rib5, Riboflavin synthase in Schizosaccharomyces pombe

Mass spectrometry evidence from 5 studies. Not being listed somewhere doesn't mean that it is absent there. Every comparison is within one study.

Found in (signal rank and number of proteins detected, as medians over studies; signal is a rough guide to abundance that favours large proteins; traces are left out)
* cultured cells [#830 of 2400 (3 studies, 520 to 1100)]

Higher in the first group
* Schizosaccharomyces pombe whole-cell lysates; phosphate-free medium for 4 h vs before starvation: 1.4-fold
* Schizosaccharomyces pombe whole-cell lysates; phosphate-free medium for 8 h vs before starvation: 2.6-fold
* Schizosaccharomyces pombe whole-cell lysates; phosphate-free medium for 12 h vs before starvation: 3.1-fold
* Schizosaccharomyces pombe whole-cell lysates; phosphate-free medium for 24 h vs before starvation: 4.2-fold
* culture medium of Schizosaccharomyces pombe cells grown in defined synthetic medium for 12 h; phosphate starvation for 12 h vs phosphate-replete medium: 11-fold (n=3)